PF3D7_1413900 – DnaJ protein, putative in Plasmodium falciparum

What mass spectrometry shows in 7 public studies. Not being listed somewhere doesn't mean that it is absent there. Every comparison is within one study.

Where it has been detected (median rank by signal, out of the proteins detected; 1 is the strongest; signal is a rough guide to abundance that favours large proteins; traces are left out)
- gametocytes: no. 250 of 4300 (1 study)
- asexual blood stage (Plasmodium falciparum with Homo sapiens): no. 900 of 5900 (1 study)
- cultured cells: no. 880 of 3800 (2 studies, 850 to 900)
- stage V gametocytes: no. 980 of 2300 (1 study)
- cultured cells (Plasmodium falciparum with Homo sapiens): no. 1500 of 2500 (1 study)

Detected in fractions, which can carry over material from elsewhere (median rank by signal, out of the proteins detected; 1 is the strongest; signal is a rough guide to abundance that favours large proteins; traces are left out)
- gametocytes, 45-60% sucrose fraction: no. 220 of 1700 (1 study)
- gametocytes, 35-45% sucrose fraction: no. 230 of 1700 (1 study)
- gametocytes, 25-35% sucrose fraction: no. 280 of 1600 (1 study)

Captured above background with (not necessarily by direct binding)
- streptavidin pull-downs from Plasmodium falciparum 3D7 blood-stage parasites expressing 2xFKBP-PfVAP and FRB-miniTurbo | rapalog-induced miniTurbo recruitment to PfVAP vs no rapalog | 2.6-fold (n=3)